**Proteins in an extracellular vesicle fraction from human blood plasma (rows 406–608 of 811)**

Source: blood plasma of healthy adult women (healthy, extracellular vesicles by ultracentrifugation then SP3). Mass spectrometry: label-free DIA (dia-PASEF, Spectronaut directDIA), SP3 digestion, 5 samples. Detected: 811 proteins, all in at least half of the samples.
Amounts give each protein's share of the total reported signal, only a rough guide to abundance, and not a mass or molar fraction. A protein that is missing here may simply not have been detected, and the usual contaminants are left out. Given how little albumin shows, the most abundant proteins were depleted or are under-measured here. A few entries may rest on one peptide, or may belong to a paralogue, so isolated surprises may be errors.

| rank | symbol | description | abundance (ppm) | found in |
| --- | --- | --- | --- | --- |
| 406 | GYPA | Glycophorin-A | 51 | 5/5 |
| 407 | MYH9 | Myosin-9 | 51 | 5/5 |
| 408 | FCN2 | Ficolin-2 | 51 | 5/5 |
| 409 | ACLY | ATP-citrate synthase | 51 | 5/5 |
| 410 | ST13 | Hsc70-interacting protein | 51 | 5/5 |
| 411 | GAS2L3 | GAS2-like protein 3 | 51 | 5/5 |
| 412 | STIP1 | Stress-induced-phosphoprotein 1 | 51 | 5/5 |
| 413 | RSU1 | Ras suppressor protein 1 | 50 | 5/5 |
| 414 | ZYX | Zyxin | 50 | 4/5 |
| 415 | HSP90AA1 | Heat shock protein HSP 90-alpha | 50 | 5/5 |
| 416 | S100A8 | Protein S100-A8 | 50 | 5/5 |
| 417 | PECAM1 | Platelet endothelial cell adhesion molecule | 50 | 4/5 |
| 418 | CA2 | Carbonic anhydrase 2 | 49 | 5/5 |
| 419 | TUBA4A | Tubulin alpha-4A chain | 49 | 5/5 |
| 420 | HLA-C | HLA class I histocompatibility antigen, C alpha chain | 49 | 5/5 |
| 421 | F11 | Coagulation factor XI | 48 | 5/5 |
| 422 | S100A4 | Protein S100-A4 | 48 | 5/5 |
| 423 | RHOA | Transforming protein RhoA | 48 | 4/5 |
| 424 | GGH | Gamma-glutamyl hydrolase | 48 | 5/5 |
| 425 | PON3 | Serum paraoxonase/lactonase 3 | 48 | 5/5 |
| 426 | MFGE8 | Lactadherin | 48 | 5/5 |
| 427 | KRAS | GTPase KRas | 48 | 5/5 |
| 428 | YWHAE | 14-3-3 protein epsilon | 48 | 5/5 |
| 429 | IGHV1-18 | Immunoglobulin heavy variable 1-18 | 47 | 5/5 |
| 430 | RAB8B | Ras-related protein Rab-8B | 47 | 3/5 |
| 431 | HSPA4 | Heat shock 70 kDa protein 4 | 46 | 4/5 |
| 432 | CD59 | CD59 glycoprotein | 46 | 5/5 |
| 433 | NCAM1 | Neural cell adhesion molecule 1 | 46 | 5/5 |
| 434 | RAN | GTP-binding nuclear protein Ran | 45 | 4/5 |
| 435 | HSPA5 | Endoplasmic reticulum chaperone BiP | 45 | 5/5 |
| 436 | ANXA5 | Annexin A5 | 45 | 4/5 |
| 437 | PAICS | Bifunctional phosphoribosylaminoimidazole carboxylase/phosphoribosylaminoimidazole succinocarboxamide synthetase | 45 | 4/5 |
| 438 | H2AC4/H2AZ1/H2AC11/… | Histone H2A type 1-B/E | 45 | 4/5 |
| 439 | APEH | Acylamino-acid-releasing enzyme | 45 | 5/5 |
| 440 | CCT4 | T-complex protein 1 subunit delta | 45 | 5/5 |
| 441 | SLC2A3 | Solute carrier family 2, facilitated glucose transporter member 3 | 44 | 4/5 |
| 442 | ST8SIA4 | CMP-N-acetylneuraminate-poly-alpha-2,8-sialyltransferase | 44 | 4/5 |
| 443 | SAA1 | Serum amyloid A-1 protein | 44 | 3/5 |
| 444 | ARHGDIA | Rho GDP-dissociation inhibitor 1 | 44 | 5/5 |
| 445 | ADAMTSL4 | ADAMTS-like protein 4 | 44 | 5/5 |
| 446 | TXN | Thioredoxin | 43 | 4/5 |
| 447 | LTBP1 | Latent-transforming growth factor beta-binding protein 1 | 43 | 5/5 |
| 448 | PTPRC | Receptor-type tyrosine-protein phosphatase C | 43 | 5/5 |
| 449 | PGD | 6-phosphogluconate dehydrogenase, decarboxylating | 43 | 5/5 |
| 450 | PLA2G7 | Platelet-activating factor acetylhydrolase | 43 | 5/5 |
| 451 | ADAMTS13 | A disintegrin and metalloproteinase with thrombospondin motifs 13 | 43 | 4/5 |
| 452 | FCGR3A | Low affinity immunoglobulin gamma Fc region receptor III-A | 43 | 5/5 |
| 453 | ACTN1 | Alpha-actinin-1 | 43 | 5/5 |
| 454 | EHD3 | EH domain-containing protein 3 | 43 | 4/5 |
| 455 | VASN | Vasorin | 43 | 5/5 |
| 456 | FLOT2 | Flotillin-2 | 42 | 5/5 |
| 457 | IGHV2-5 | Immunoglobulin heavy variable 2-5 | 42 | 5/5 |
| 458 | IGHV1-46 | Immunoglobulin heavy variable 1-46 | 42 | 5/5 |
| 459 | CORO1A | Coronin-1A | 42 | 4/5 |
| 460 | AP2A1 | AP-2 complex subunit alpha-1 | 42 | 5/5 |
| 461 | PI16 | Peptidase inhibitor 16 | 42 | 4/5 |
| 462 | FAH | Fumarylacetoacetase | 41 | 5/5 |
| 463 | CD55 | Complement decay-accelerating factor | 41 | 4/5 |
| 464 | ENO1 | Alpha-enolase | 41 | 5/5 |
| 465 | IGFBP5 | Insulin-like growth factor-binding protein 5 | 40 | 5/5 |
| 466 | SPARC | SPARC | 40 | 4/5 |
| 467 | ABCB9 | ABC-type oligopeptide transporter ABCB9 | 40 | 4/5 |
| 468 | ARRB1 | Beta-arrestin-1 | 39 | 3/5 |
| 469 | ACTR2 | Actin-related protein 2 | 39 | 4/5 |
| 470 | EEF1A1/EEF1A1P5 | Elongation factor 1-alpha 1 | 38 | 5/5 |
| 471 | PTGDS | Prostaglandin-H2 D-isomerase | 38 | 5/5 |
| 472 | CAMP | Cathelicidin antimicrobial peptide | 38 | 5/5 |
| 473 | DBNL | Drebrin-like protein | 38 | 4/5 |
| 474 | PGK1 | Phosphoglycerate kinase 1 | 37 | 5/5 |
| 475 | DIAPH1 | Protein diaphanous homolog 1 | 37 | 4/5 |
| 476 | PSMB3 | Proteasome subunit beta type-3 | 37 | 5/5 |
| 477 | CCT8 | T-complex protein 1 subunit theta | 37 | 5/5 |
| 478 | TALDO1 | Transaldolase | 37 | 5/5 |
| 479 | COPA | Coatomer subunit alpha | 37 | 3/5 |
| 480 | ARHGDIB | Rho GDP-dissociation inhibitor 2 | 37 | 4/5 |
| 481 | TMOD1 | Tropomodulin-1 | 37 | 5/5 |
| 482 | YWHAG | 14-3-3 protein gamma | 36 | 3/5 |
| 483 | DERA | Deoxyribose-phosphate aldolase | 36 | 5/5 |
| 484 | CAPN1 | Calpain-1 catalytic subunit | 36 | 5/5 |
| 485 | TUBA4B | Tubulin-like protein alpha-4B | 36 | 4/5 |
| 486 | TIMP1 | Metalloproteinase inhibitor 1 | 36 | 4/5 |
| 487 | CCT2 | T-complex protein 1 subunit beta | 35 | 5/5 |
| 488 | RARRES2 | Retinoic acid receptor responder protein 2 | 35 | 5/5 |
| 489 | RAP2B | Ras-related protein Rap-2b | 35 | 5/5 |
| 490 | ALDH9A1 | 4-trimethylaminobutyraldehyde dehydrogenase | 35 | 5/5 |
| 491 | PSME1 | Proteasome activator complex subunit 1 | 34 | 4/5 |
| 492 | CCL5 | C-C motif chemokine 5 | 34 | 4/5 |
| 493 | YWHAH | 14-3-3 protein eta | 34 | 4/5 |
| 494 | IGHV3-23 | Immunoglobulin heavy variable 3-23 | 34 | 5/5 |
| 495 | RAB7A | Ras-related protein Rab-7a | 34 | 5/5 |
| 496 | CSK | Tyrosine-protein kinase CSK | 34 | 4/5 |
| 497 | CALM1/CALM2/CALM3 | Calmodulin-1 | 34 | 5/5 |
| 498 | CDH1 | Cadherin-1 | 34 | 5/5 |
| 499 | PSMC2 | 26S proteasome regulatory subunit 7 | 34 | 5/5 |
| 500 | IGLV3-1 | Immunoglobulin lambda variable 3-1 | 33 | 5/5 |
| 501 | RASA3 | Ras GTPase-activating protein 3 | 33 | 4/5 |
| 502 | CCT3 | T-complex protein 1 subunit gamma | 33 | 5/5 |
| 503 | HAS1 | Hyaluronan synthase 1 | 33 | 3/5 |
| 504 | PDLIM1 | PDZ and LIM domain protein 1 | 33 | 3/5 |
| 505 | CNTN1 | Contactin-1 | 32 | 5/5 |
| 506 | GLIPR2 | Golgi-associated plant pathogenesis-related protein 1 | 32 | 5/5 |
| 507 | IGLV4-60 | Immunoglobulin lambda variable 4-60 | 32 | 5/5 |
| 508 | APOA5 | Apolipoprotein A-V | 32 | 5/5 |
| 509 | FGL1 | Fibrinogen-like protein 1 | 32 | 5/5 |
| 510 | CCT7 | T-complex protein 1 subunit eta | 32 | 4/5 |
| 511 | SRC | Proto-oncogene tyrosine-protein kinase Src | 32 | 4/5 |
| 512 | CDH13 | Cadherin-13 | 32 | 5/5 |
| 513 | MAN2A1 | Alpha-mannosidase 2 | 32 | 5/5 |
| 514 | PTPRJ | Receptor-type tyrosine-protein phosphatase eta | 32 | 5/5 |
| 515 | CTSD | Cathepsin D | 31 | 5/5 |
| 516 | PSMA5 | Proteasome subunit alpha type-5 | 31 | 3/5 |
| 517 | SAR1A | Small COPII coat GTPase SAR1A | 31 | 3/5 |
| 518 | IGLV5-37 | Immunoglobulin lambda variable 5-37 | 31 | 4/5 |
| 519 | HSPB1 | Heat shock protein beta-1 | 31 | 5/5 |
| 520 | CAND1 | Cullin-associated NEDD8-dissociated protein 1 | 31 | 5/5 |
| 521 | ROCK2 | Rho-associated protein kinase 2 | 30 | 3/5 |
| 522 | PROZ | Vitamin K-dependent protein Z | 30 | 5/5 |
| 523 | PDCD6IP | Programmed cell death 6-interacting protein | 30 | 4/5 |
| 524 | STX11 | Syntaxin-11 | 30 | 4/5 |
| 525 | GP5 | Platelet glycoprotein V | 30 | 3/5 |
| 526 | PSMC3 | 26S proteasome regulatory subunit 6A | 30 | 5/5 |
| 527 | CAPNS1 | Calpain small subunit 1 | 30 | 5/5 |
| 528 | PSMC6 | 26S proteasome regulatory subunit 10B | 30 | 4/5 |
| 529 | PNP | Purine nucleoside phosphorylase | 30 | 5/5 |
| 530 | OIT3 | Oncoprotein-induced transcript 3 protein | 29 | 5/5 |
| 531 | GSTO1 | Glutathione S-transferase omega-1 | 29 | 5/5 |
| 532 | RNH1 | Ribonuclease inhibitor | 29 | 5/5 |
| 533 | CAPZA1 | F-actin-capping protein subunit alpha-1 | 29 | 5/5 |
| 534 | PRPS1 | Ribose-phosphate pyrophosphokinase 1 | 28 | 5/5 |
| 535 | GPI | Glucose-6-phosphate isomerase | 28 | 4/5 |
| 536 | THBS4 | Thrombospondin-4 | 28 | 5/5 |
| 537 | ADAM10 | Disintegrin and metalloproteinase domain-containing protein 10 | 28 | 4/5 |
| 538 | CTTN | Src substrate cortactin | 28 | 3/5 |
| 539 | ARG1 | Arginase-1 | 28 | 4/5 |
| 540 | STXBP2 | Syntaxin-binding protein 2 | 28 | 4/5 |
| 541 | TPM1 | Tropomyosin alpha-1 chain | 27 | 4/5 |
| 542 | NME2 | Nucleoside diphosphate kinase B | 27 | 5/5 |
| 543 | COL6A3 | Collagen alpha-3(VI) chain | 27 | 5/5 |
| 544 | SDHA | Succinate dehydrogenase [ubiquinone] flavoprotein subunit, mitochondrial | 27 | 3/5 |
| 545 | ADD3 | Gamma-adducin | 27 | 3/5 |
| 546 | PEPD | Xaa-Pro dipeptidase | 27 | 5/5 |
| 547 | CYB5R3 | NADH-cytochrome b5 reductase 3 | 27 | 4/5 |
| 548 | HK1 | Hexokinase-1 | 27 | 3/5 |
| 549 | DNM1L | Dynamin-1-like protein | 26 | 3/5 |
| 550 | ADH5 | Alcohol dehydrogenase class-3 | 26 | 4/5 |
| 551 | MPIG6B | Megakaryocyte and platelet inhibitory receptor G6b | 26 | 3/5 |
| 552 | GP9 | Platelet glycoprotein IX | 26 | 3/5 |
| 553 | ATP2A3 | Sarcoplasmic/endoplasmic reticulum calcium ATPase 3 | 26 | 3/5 |
| 554 | AHCY | Adenosylhomocysteinase | 26 | 5/5 |
| 555 | TSKU | Tsukushi | 25 | 3/5 |
| 556 | ARPC2 | Actin-related protein 2/3 complex subunit 2 | 25 | 3/5 |
| 557 | SNAP23 | Synaptosomal-associated protein 23 | 25 | 3/5 |
| 558 | FUCA1 | Tissue alpha-L-fucosidase | 25 | 5/5 |
| 559 | SOD3 | Extracellular superoxide dismutase [Cu-Zn] | 25 | 4/5 |
| 560 | TUBB | Tubulin beta chain | 25 | 5/5 |
| 561 | EHD1 | EH domain-containing protein 1 | 25 | 5/5 |
| 562 | RPN1 | Dolichyl-diphosphooligosaccharide--protein glycosyltransferase subunit 1 | 25 | 3/5 |
| 563 | ANXA2 | Annexin A2 | 25 | 5/5 |
| 564 | TSPAN9 | Tetraspanin-9 | 25 | 3/5 |
| 565 | GNA13 | Guanine nucleotide-binding protein subunit alpha-13 | 25 | 4/5 |
| 566 | ATP5F1A | ATP synthase F(1) complex subunit alpha, mitochondrial | 24 | 3/5 |
| 567 | COTL1 | Coactosin-like protein | 24 | 3/5 |
| 568 | ICAM2 | Intercellular adhesion molecule 2 | 24 | 5/5 |
| 569 | LOXL1 | Lysyl oxidase homolog 1 | 24 | 3/5 |
| 570 | ACTN4 | Alpha-actinin-4 | 24 | 5/5 |
| 571 | PFKL | ATP-dependent 6-phosphofructokinase, liver type | 24 | 5/5 |
| 572 | HSPD1 | 60 kDa heat shock protein, mitochondrial | 24 | 4/5 |
| 573 | NAP1L1 | Nucleosome assembly protein 1-like 1 | 24 | 4/5 |
| 574 | LCP2 | Lymphocyte cytosolic protein 2 | 24 | 3/5 |
| 575 | PSMA2 | Proteasome subunit alpha type-2 | 24 | 5/5 |
| 576 | PPIB | Peptidyl-prolyl cis-trans isomerase B | 24 | 4/5 |
| 577 | BST1 | ADP-ribosyl cyclase/cyclic ADP-ribose hydrolase 2 | 24 | 5/5 |
| 578 | KIF2A | Kinesin-like protein KIF2A | 23 | 4/5 |
| 579 | BSG | Basigin | 23 | 5/5 |
| 580 | MMRN1 | Multimerin-1 | 23 | 5/5 |
| 581 | GPX1 | Glutathione peroxidase 1 | 23 | 5/5 |
| 582 | CAVIN2 | Caveolae-associated protein 2 | 23 | 3/5 |
| 583 | SLC44A1 | Choline transporter-like protein 1 | 23 | 4/5 |
| 584 | TCP1 | T-complex protein 1 subunit alpha | 23 | 5/5 |
| 585 | ALDOC | Fructose-bisphosphate aldolase C | 23 | 5/5 |
| 586 | RAP1GAP2 | Rap1 GTPase-activating protein 2 | 22 | 3/5 |
| 587 | FCER1G | High affinity immunoglobulin epsilon receptor subunit gamma | 22 | 3/5 |
| 588 | UBE2L3 | Ubiquitin-conjugating enzyme E2 L3 | 22 | 3/5 |
| 589 | CCT5 | T-complex protein 1 subunit epsilon | 22 | 5/5 |
| 590 | ATP1A1 | Sodium/potassium-transporting ATPase subunit alpha-1 | 22 | 3/5 |
| 591 | TPI1 | Triosephosphate isomerase | 22 | 4/5 |
| 592 | PYGB | Glycogen phosphorylase, brain form | 22 | 3/5 |
| 593 | IGKV2-30 | Immunoglobulin kappa variable 2-30 | 22 | 5/5 |
| 594 | KRT19 | Keratin, type I cytoskeletal 19 | 22 | 3/5 |
| 595 | IGHV2-70D | Immunoglobulin heavy variable 2-70D | 21 | 5/5 |
| 596 | AIFM1 | Apoptosis-inducing factor 1, mitochondrial | 21 | 3/5 |
| 597 | SH3BGRL3 | SH3 domain-binding glutamic acid-rich-like protein 3 | 21 | 4/5 |
| 598 | NME1 | Nucleoside diphosphate kinase A | 21 | 5/5 |
| 599 | CORO1C | Coronin-1C | 21 | 4/5 |
| 600 | PCBP1 | Poly(rC)-binding protein 1 | 21 | 4/5 |
| 601 | PSMB5 | Proteasome subunit beta type-5 | 21 | 5/5 |
| 602 | SOD2 | Superoxide dismutase [Mn], mitochondrial | 21 | 3/5 |
| 603 | RAB11B | Ras-related protein Rab-11B | 20 | 5/5 |
| 604 | CCT6A | T-complex protein 1 subunit zeta | 20 | 5/5 |
| 605 | IGHV1-8 | Immunoglobulin heavy variable 1-8 | 20 | 4/5 |
| 606 | PLEC | Plectin | 20 | 3/5 |
| 607 | RALB | Ras-related protein Ral-B | 20 | 5/5 |
| 608 | LYN | Tyrosine-protein kinase Lyn | 20 | 4/5 |